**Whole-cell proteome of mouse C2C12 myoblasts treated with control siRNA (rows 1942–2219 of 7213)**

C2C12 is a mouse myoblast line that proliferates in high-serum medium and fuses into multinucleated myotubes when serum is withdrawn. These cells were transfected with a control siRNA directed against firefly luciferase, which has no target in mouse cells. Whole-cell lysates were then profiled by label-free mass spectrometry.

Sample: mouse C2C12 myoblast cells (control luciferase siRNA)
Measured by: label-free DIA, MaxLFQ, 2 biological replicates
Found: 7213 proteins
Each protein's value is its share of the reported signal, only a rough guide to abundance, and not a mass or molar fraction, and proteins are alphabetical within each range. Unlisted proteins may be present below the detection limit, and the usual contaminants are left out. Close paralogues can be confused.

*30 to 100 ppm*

| gene | accession | description |
| --- | --- | --- |
| Abcf3 | Q8K268 | ATP-binding cassette sub-family F member 3 |
| Acot2 | Q9QYR9 | Acyl-coenzyme A thioesterase 2, mitochondrial |
| Adam10 | O35598 | Disintegrin and metalloproteinase domain-containing protein 10 |
| Anapc7 | Q9WVM3 | Anaphase-promoting complex subunit 7 |
| Ano10 | Q8BH79 | Anoctamin-10 |
| Antxr2 | Q6DFX2 | Anthrax toxin receptor 2 |
| Ap1g1 | P22892 | AP-1 complex subunit gamma-1 |
| App | P12023 | Amyloid-beta precursor protein |
| Aqr | Q8CFQ3 | RNA helicase aquarius |
| Arfgap2 | Q99K28 | ADP-ribosylation factor GTPase-activating protein 2 |
| Arhgap17 | Q3UIA2 | Rho GTPase-activating protein 17 |
| Arhgap22 | Q8BL80 | Rho GTPase-activating protein 22 |
| Arhgdib | Q61599 | Rho GDP-dissociation inhibitor 2 |
| Arhgef40 | Q3UPH7 | Rho guanine nucleotide exchange factor 40 |
| Arpin | Q9D0A3 | Arpin |
| Asl | Q91YI0 | Argininosuccinate lyase |
| Atl2 | Q6PA06 | Atlastin-2 |
| Atp13a1 | Q9EPE9 | Endoplasmic reticulum transmembrane helix translocase |
| Atp5f1e | P56382 | ATP synthase F(1) complex subunit epsilon, mitochondrial |
| Atxn2 | O70305 | Ataxin-2 |
| Bag1 | Q60739 | BAG family molecular chaperone regulator 1 |
| Bag2 | Q91YN9 | BAG family molecular chaperone regulator 2 |
| Bag3 | Q9JLV1 | BAG family molecular chaperone regulator 3 |
| Bpnt2 | Q80V26 | Golgi-resident adenosine 3',5'-bisphosphate 3'-phosphatase |
| Ca2 | P00920 | Carbonic anhydrase 2 |
| Cbx1 | P83917 | Chromobox protein homolog 1 |
| Cc2d1a | Q8K1A6 | Coiled-coil and C2 domain-containing protein 1A |
| Ccdc93 | Q7TQK5 | Coiled-coil domain-containing protein 93 |
| Cd44 | P15379 | CD44 antigen |
| Cdc16 | Q8R349 | Cell division cycle protein 16 homolog |
| Cdc42ep1 | Q91W92 | Cdc42 effector protein 1 |
| Cdipt | Q8VDP6 | CDP-diacylglycerol--inositol 3-phosphatidyltransferase |
| Cdk4 | P30285 | Cyclin-dependent kinase 4 |
| Cdk6 | Q64261 | Cyclin-dependent kinase 6 |
| Cdk9 | Q99J95 | Cyclin-dependent kinase 9 |
| Cers5 | Q9D6K9 | Ceramide synthase 5 |
| Chmp1a | Q921W0 | Charged multivesicular body protein 1a |
| Chp1 | P61022 | Calcineurin B homologous protein 1 |
| Clpx | Q9JHS4 | ATP-dependent clpX-like chaperone, mitochondrial |
| Col6a3 | E9PWQ3 | Collagen, type VI, alpha 3 |
| Coq9 | Q8K1Z0 | Ubiquinone biosynthesis protein COQ9, mitochondrial |
| Cpne3 | Q8BT60 | Copine-3 |
| Cpox | P36552 | Oxygen-dependent coproporphyrinogen-III oxidase, mitochondrial |
| Cpped1 | Q8BFS6 | Serine/threonine-protein phosphatase CPPED1 |
| Creg1 | O88668 | Protein CREG1 |
| Crybg1 | A0A0G2JG52 | Crystallin beta-gamma domain-containing 1 |
| Csnk1e | Q9JMK2 | Casein kinase I isoform epsilon |
| Cstf2 | Q8BIQ5 | Cleavage stimulation factor subunit 2 |
| Dap | Q91XC8 | Death-associated protein 1 |
| Dbn1 | Q9QXS6 | Drebrin |
| Dbt | P53395 | Lipoamide acyltransferase component of branched-chain alpha-keto acid dehydrogenase complex, mitochondrial |
| Ddx18 | Q8K363 | ATP-dependent RNA helicase DDX18 |
| Ddx27 | Q921N6 | Probable ATP-dependent RNA helicase DDX27 |
| Ddx42 | Q810A7 | ATP-dependent RNA helicase DDX42 |
| Dguok | Q9QX60 | Deoxyguanosine kinase, mitochondrial |
| Dhps | Q3TXU5 | Deoxyhypusine synthase |
| Dhrs7b | Q99J47 | Dehydrogenase/reductase SDR family member 7B |
| Dhx29 | Q6PGC1 | ATP-dependent RNA helicase DHX29 |
| Dhx36 | Q8VHK9 | ATP-dependent DNA/RNA helicase DHX36 |
| Diaph2 | O70566 | Protein diaphanous homolog 2 |
| Dkc1 | Q9ESX5 | H/ACA ribonucleoprotein complex subunit DKC1 |
| Dmxl1 | Q6PNC0 | DmX-like protein 1 |
| Dnajc11 | Q5U458 | DnaJ homolog subfamily C member 11 |
| Dnajc7 | Q9QYI3 | DnaJ homolog subfamily C member 7 |
| Dnajc9 | Q91WN1 | DnaJ homolog subfamily C member 9 |
| Ebp | P70245 | 3-beta-hydroxysteroid-Delta(8),Delta(7)-isomerase |
| Echdc2 | Q3TLP5 | Enoyl-CoA hydratase domain-containing protein 2, mitochondrial |
| Elmo2 | Q8BHL5 | Engulfment and cell motility protein 2 |
| Emb | P21995 | Embigin |
| Emc1 | Q8C7X2 | ER membrane protein complex subunit 1 |
| Emc3 | Q99KI3 | ER membrane protein complex subunit 3 |
| Eml1 | Q05BC3 | Echinoderm microtubule-associated protein-like 1 |
| Enpp4 | Q8BTJ4 | Bis(5'-adenosyl)-triphosphatase enpp4 |
| Ermp1 | Q3UVK0 | Endoplasmic reticulum metallopeptidase 1 |
| Etfdh | Q921G7 | Electron transfer flavoprotein-ubiquinone oxidoreductase, mitochondrial |
| Faf1 | P54731 | FAS-associated factor 1 |
| Fam114a2 | Q8VE88 | Protein FAM114A2 |
| Far1 | Q922J9 | Fatty acyl-CoA reductase 1 |
| Fdx1 | P46656 | Adrenodoxin, mitochondrial |
| Fndc3a | Q8BX90 | Fibronectin type-III domain-containing protein 3A |
| Fnta | Q61239 | Protein farnesyltransferase/geranylgeranyltransferase type-1 subunit alpha |
| FRRS1 | Q8K385 | Ferric-chelate reductase 1 |
| Galnt2 | Q6PB93 | Polypeptide N-acetylgalactosaminyltransferase 2 |
| Gar1 | Q9CY66 | H/ACA ribonucleoprotein complex subunit 1 |
| Gfm2 | Q8R2Q4 | Ribosome-releasing factor 2, mitochondrial |
| Ghitm | Q91VC9 | Growth hormone-inducible transmembrane protein |
| Gigyf2 | Q6Y7W8 | GRB10-interacting GYF protein 2 |
| Gmppa | Q922H4 | Mannose-1-phosphate guanylyltransferase regulatory subunit alpha |
| Gnai3 | Q9DC51 | Guanine nucleotide-binding protein G(i) subunit alpha-3 |
| Golph3 | Q9CRA5 | Golgi phosphoprotein 3 |
| Gpaa1 | Q9WTK3 | GPI-anchor transamidase component GPAA1 |
| Grsf1 | Q8C5Q4 | G-rich sequence factor 1 |
| Gsdme | Q9Z2D3 | Gasdermin-E |
| Gsk3a | Q2NL51 | Glycogen synthase kinase-3 alpha |
| Gstm5 | P48774 | Glutathione S-transferase Mu 5 |
| Gyg1 | Q9R062 | Glycogenin-1 |
| Hbs1l | Q69ZS7 | HBS1-like protein |
| Hdac2 | P70288 | Histone deacetylase 2 |
| Hdhd2 | Q3UGR5 | Haloacid dehalogenase-like hydrolase domain-containing protein 2 |
| Heatr1 | G3X9B1 | HEAT repeat-containing protein 1 |
| Hebp1 | Q9R257 | Heme-binding protein 1 |
| Herc4 | Q6PAV2 | Probable E3 ubiquitin-protein ligase HERC4 |
| Hmox1 | P14901 | Heme oxygenase 1 |
| Hsd17b8 | P50171 | (3R)-3-hydroxyacyl-CoA dehydrogenase |
| Hspa14 | Q99M31 | Heat shock 70 kDa protein 14 |
| Hspbp1 | Q99P31 | Hsp70-binding protein 1 |
| Huwe1 | Q7TMY8 | E3 ubiquitin-protein ligase HUWE1 |
| Iah1 | Q9DB29 | Isoamyl acetate-hydrolyzing esterase 1 homolog |
| Igfbp5 | Q07079 | Insulin-like growth factor-binding protein 5 |
| Impact | O55091 | Protein IMPACT |
| Ints3 | Q7TPD0 | Integrator complex subunit 3 |
| Itpr2 | Q9Z329 | Inositol 1,4,5-trisphosphate-gated calcium channel ITPR2 |
| Jak1 | P52332 | Tyrosine-protein kinase JAK1 |
| Kdsr | Q6GV12 | 3-ketodihydrosphingosine reductase |
| Larp7 | Q05CL8 | La-related protein 7 |
| Lclat1 | Q3UN02 | Lysocardiolipin acyltransferase 1 |
| Lgals8 | Q9JL15 | Galectin-8 |
| Lrrfip2 | Q91WK0 | Leucine-rich repeat flightless-interacting protein 2 |
| Luc7l | Q9CYI4 | Putative RNA-binding protein Luc7-like 1 |
| Lypla1 | P97823 | Acyl-protein thioesterase 1 |
| Lztfl1 | Q9JHQ5 | Leucine zipper transcription factor-like protein 1 |
| Manf | Q9CXI5 | Mesencephalic astrocyte-derived neurotrophic factor |
| Map1a | Q9QYR6 | Microtubule-associated protein 1A |
| Map2k3 | O09110 | Dual specificity mitogen-activated protein kinase kinase 3 |
| Map3k3 | Q61084 | Mitogen-activated protein kinase kinase kinase 3 |
| Mcat | Q8R3F5 | Malonyl-CoA-acyl carrier protein transacylase, mitochondrial |
| Mgst2 | A2RST1 | Microsomal glutathione S-transferase 2 |
| Mical2 | Q8BML1 | [F-actin]-monooxygenase MICAL2 |
| Mospd2 | Q9CWP6 | Motile sperm domain-containing protein 2 |
| Mre11 | Q61216 | Double-strand break repair protein MRE11 |
| Mrpl16 | Q99N93 | Large ribosomal subunit protein uL16m |
| Mrpl21 | Q9D1N9 | Large ribosomal subunit protein bL21m |
| Mrpl3 | Q99N95 | Large ribosomal subunit protein uL3m |
| Mrpl47 | Q8K2Y7 | Large ribosomal subunit protein uL29m |
| Mrps26 | Q80ZS3 | Small ribosomal subunit protein mS26 |
| Mrps27 | Q8BK72 | Small ribosomal subunit protein mS27 |
| Mrps30 | Q9D0G0 | Large ribosomal subunit protein mL65 |
| Msh2 | P43247 | DNA mismatch repair protein Msh2 |
| Mtx1 | P47802 | Metaxin-1 |
| Mylk2 | Q8VCR8 | Myosin light chain kinase 2, skeletal/cardiac muscle |
| Napg | Q9CWZ7 | Gamma-soluble NSF attachment protein |
| Nbn | Q9R207 | Nibrin |
| Ndufb11 | O09111 | NADH dehydrogenase [ubiquinone] 1 beta subcomplex subunit 11, mitochondrial |
| Nedd4l | Q8CFI0 | E3 ubiquitin-protein ligase NEDD4-like |
| Nemf | Q8CCP0 | Ribosome quality control complex subunit NEMF |
| Nisch | Q80TM9 | Nischarin |
| Npm3 | Q9CPP0 | Nucleoplasmin-3 |
| Nras | P08556 | GTPase NRas |
| Nrbp1 | Q99J45 | Nuclear receptor-binding protein |
| Nt5c2 | Q3V1L4 | Cytosolic purine 5'-nucleotidase |
| Nt5dc3 | Q3UHB1 | 5'-nucleotidase domain-containing protein 3 |
| Nub1 | P54729 | NEDD8 ultimate buster 1 |
| Nucks1 | Q80XU3 | Nuclear ubiquitous casein and cyclin-dependent kinase substrate 1 |
| Nudcd1 | Q6PIP5 | NudC domain-containing protein 1 |
| Nup107 | Q8BH74 | Nuclear pore complex protein Nup107 |
| Nup133 | Q8R0G9 | Nuclear pore complex protein Nup133 |
| Nup153 | E9Q3G8 | Nuclear pore complex protein Nup153 |
| Ociad1 | Q9CRD0 | OCIA domain-containing protein 1 |
| Osbp | Q3B7Z2 | Oxysterol-binding protein 1 |
| Otud4 | B2RRE7 | OTU domain-containing protein 4 |
| Paf1 | Q8K2T8 | RNA polymerase II-associated factor 1 homolog |
| Parp3 | Q3ULW8 | Protein mono-ADP-ribosyltransferase PARP3 |
| Pcca | Q91ZA3 | Propionyl-CoA carboxylase alpha chain, mitochondrial |
| Pccb | Q99MN9 | Propionyl-CoA carboxylase beta chain, mitochondrial |
| Pdcd11 | Q6NS46 | Protein RRP5 homolog |
| Pde12 | Q3TIU4 | 2',5'-phosphodiesterase 12 |
| Pde6d | O55057 | Retinal rod rhodopsin-sensitive cGMP 3',5'-cyclic phosphodiesterase subunit delta |
| Pes1 | Q9EQ61 | Pescadillo homolog |
| Pgam5 | Q8BX10 | Serine/threonine-protein phosphatase PGAM5, mitochondrial |
| Pgpep1 | Q9ESW8 | Pyroglutamyl-peptidase 1 |
| Pgrmc1 | O55022 | Membrane-associated progesterone receptor component 1 |
| Phldb1 | Q6PDH0 | Pleckstrin homology-like domain family B member 1 |
| Phldb2 | Q8K1N2 | Pleckstrin homology-like domain family B member 2 |
| Pip4p2 | Q9CZX7 | Type 2 phosphatidylinositol 4,5-bisphosphate 4-phosphatase |
| Pkn1 | P70268 | Serine/threonine-protein kinase N1 |
| Pkn2 | Q8BWW9 | Serine/threonine-protein kinase N2 |
| Plod2 | Q9R0B9 | Procollagen-lysine,2-oxoglutarate 5-dioxygenase 2 |
| Pno1 | Q9CPS7 | RNA-binding protein PNO1 |
| Pnpla6 | Q3TRM4 | Patatin-like phospholipase domain-containing protein 6 |
| Polr2a | P08775 | DNA-directed RNA polymerase II subunit RPB1 |
| Ppp2r1b | Q7TNP2 | Serine/threonine-protein phosphatase 2A 65 kDa regulatory subunit A beta isoform |
| Preb | Q9WUQ2 | Guanine nucleotide-exchange factor SEC12 |
| Prim1 | P20664 | DNA primase small subunit |
| Prpsap2 | Q8R574 | Phosphoribosyl pyrophosphate synthase-associated protein 2 |
| Prrc1 | Q3UPH1 | Protein PRRC1 |
| Prune1 | Q8BIW1 | Exopolyphosphatase PRUNE1 |
| Psmg2 | Q9EST4 | Proteasome assembly chaperone 2 |
| Psmg3 | Q9CZH3 | Proteasome assembly chaperone 3 |
| Ptgfrn | Q9WV91 | Prostaglandin F2 receptor negative regulator |
| Ptp4a1 | Q63739 | Protein tyrosine phosphatase type IVA 1 |
| Ptpn1 | P35821 | Tyrosine-protein phosphatase non-receptor type 1 |
| Ptrh2 | Q8R2Y8 | Peptidyl-tRNA hydrolase 2, mitochondrial |
| Rab23 | P35288 | Ras-related protein Rab-23 |
| Rab3gap1 | Q80UJ7 | Rab3 GTPase-activating protein catalytic subunit |
| Rab3gap2 | Q8BMG7 | Rab3 GTPase-activating protein non-catalytic subunit |
| Rab43 | Q8CG50 | Ras-related protein Rab-43 |
| Rad23a | P54726 | UV excision repair protein RAD23 homolog A |
| Rad23b | P54728 | UV excision repair protein RAD23 homolog B |
| Rad50 | P70388 | DNA repair protein RAD50 |
| Rasal2 | D3YUS5 | RAS protein activator-like 2 |
| Rbm10 | Q99KG3 | RNA-binding protein 10 |
| Renbp | P82343 | N-acylglucosamine 2-epimerase |
| Ric8a | Q3TIR3 | Chaperone Ric-8A |
| Rpl7l1 | Q9D8M4 | Large ribosomal subunit protein uL30-like 1 |
| Rpp40 | Q8R1F9 | Ribonuclease P protein subunit p40 |
| Rrp12 | Q6P5B0 | RRP12-like protein |
| Rrs1 | Q9CYH6 | Ribosome biogenesis regulatory protein homolog |
| Rufy1 | Q8BIJ7 | RUN and FYVE domain-containing protein 1 |
| Sbf1 | Q6ZPE2 | Myotubularin-related protein 5 |
| Scaf11 | E9PZM7 | SR-related CTD-associated factor 11 |
| Scp2 | P32020 | Sterol carrier protein 2 |
| Sec24b | Q80ZX0 | Sec24-related gene family, member B (S. cerevisiae) |
| Serpinb9 | O08797 | Leukocyte elastase inhibitor |
| Sfr1 | Q8BP27 | Swi5-dependent recombination DNA repair protein 1 homolog |
| Sh3bgrl | Q9JJU8 | Adapter Sh3bgrl |
| Slc12a4 | Q9JIS8 | Solute carrier family 12 member 4 |
| Slc25a20 | Q9Z2Z6 | Mitochondrial carnitine/acylcarnitine carrier protein |
| Slc38a7 | Q8BWH0 | Sodium-coupled neutral amino acid transporter 7 |
| Smarcb1 | Q9Z0H3 | SWI/SNF-related matrix-associated actin-dependent regulator of chromatin subfamily B member 1 |
| Smc3 | Q9CW03 | Structural maintenance of chromosomes protein 3 |
| Smu1 | Q3UKJ7 | WD40 repeat-containing protein SMU1 |
| Smurf1 | Q9CUN6 | E3 ubiquitin-protein ligase SMURF1 |
| Snrnp40 | Q6PE01 | U5 small nuclear ribonucleoprotein 40 kDa protein |
| Sntb2 | Q61235 | Beta-2-syntrophin |
| Sorcs2 | Q9EPR5 | VPS10 domain-containing receptor SorCS2 |
| Sppl2a | Q9JJF9 | Signal peptide peptidase-like 2A |
| Srpk1 | O70551 | SRSF protein kinase 1 |
| Stag2 | O35638 | Cohesin subunit SA-2 |
| Stat3 | P42227 | Signal transducer and activator of transcription 3 |
| Strip1 | Q8C079 | Striatin-interacting protein 1 |
| Strn | O55106 | Striatin |
| Stt3b | Q3TDQ1 | Dolichyl-diphosphooligosaccharide--protein glycosyltransferase subunit STT3B |
| Stx7 | O70439 | Syntaxin-7 |
| Taf15 | Q8BQ46 | TAF15 RNA polymerase II, TATA box binding protein (TBP)-associated factor |
| Tbrg4 | Q91YM4 | FAST kinase domain-containing protein 4 |
| Tcirg1 | Q9JHF5 | V-type proton ATPase subunit a |
| Tex10 | Q3URQ0 | Testis-expressed protein 10 |
| Tex264 | E9Q137 | Testis-expressed protein 264 homolog |
| Thoc1 | Q8R3N6 | THO complex subunit 1 |
| Tln2 | Q71LX4 | Talin-2 |
| Tmbim6 | Q9D2C7 | Bax inhibitor 1 |
| Tmed7 | D3YZZ5 | Transmembrane p24-trafficking protein 7 |
| Tmem109 | Q3UBX0 | Voltage-gated monoatomic cation channel TMEM109 |
| Tmem237 | Q3V0J1 | Transmembrane protein 237 |
| Tns2 | Q8CGB6 | Tensin-2 |
| Trappc3 | O55013 | Trafficking protein particle complex subunit 3 |
| Trmt5 | Q9D0C4 | tRNA (guanine(37)-N(1))-methyltransferase |
| Tsen34 | Q8BMZ5 | tRNA-splicing endonuclease subunit Sen34 |
| Tspan3 | Q9QY33 | Tetraspanin-3 |
| Tspo | P50637 | Translocator protein |
| Ttc1 | Q91Z38 | Tetratricopeptide repeat protein 1 |
| Tuba8 | Q9JJZ2 | Tubulin alpha-8 chain |
| Tubg1 | P83887 | Tubulin gamma-1 chain |
| U2surp | Q6NV83 | U2 snRNP-associated SURP motif-containing protein |
| Uba3 | Q8C878 | NEDD8-activating enzyme E1 catalytic subunit |
| Ube2s | Q921J4 | Ubiquitin-conjugating enzyme E2 S |
| Ubfd1 | Q78JW9 | Ubiquitin domain-containing protein UBFD1 |
| Ufsp2 | Q99K23 | Ufm1-specific protease 2 |
| Urb2 | E9Q7L1 | URB2 ribosome biogenesis 2 homolog (S. cerevisiae) |
| Usp15 | Q8R5H1 | Ubiquitin carboxyl-terminal hydrolase 15 |
| Usp19 | Q3UJD6 | Ubiquitin carboxyl-terminal hydrolase 19 |
| Usp4 | P35123 | Ubiquitin carboxyl-terminal hydrolase 4 |
| Vasp | P70460 | Vasodilator-stimulated phosphoprotein |
| Vwa8 | Q8CC88 | von Willebrand factor A domain-containing protein 8 |
| Washc2 | Q6PGL7 | WASH complex subunit 2 |
| Washc4 | Q3UMB9 | WASH complex subunit 4 |
| Wdr12 | Q9JJA4 | Ribosome biogenesis protein WDR12 |
| Wdr43 | Q6ZQL4 | WD repeat-containing protein 43 |
| Wdr6 | Q99ME2 | tRNA (34-2'-O)-methyltransferase regulator WDR6 |
| Wdr77 | Q99J09 | Methylosome protein WDR77 |
| Wdr82 | Q8BFQ4 | WD repeat-containing protein 82 |
| Wrnip1 | Q91XU0 | ATPase WRNIP1 |
| Xpot | Q9CRT8 | Exportin-T |
| Ythdf2 | Q91YT7 | YTH domain-containing family protein 2 |
| Zc3hav1 | Q3UPF5 | Zinc finger CCCH-type antiviral protein 1 |
| Znf598 | Q80YR4 | E3 ubiquitin-protein ligase ZNF598 |
| Zpr1 | Q62384 | Zinc finger protein ZPR1 |
| Zw10 | O54692 | Centromere/kinetochore protein zw10 homolog |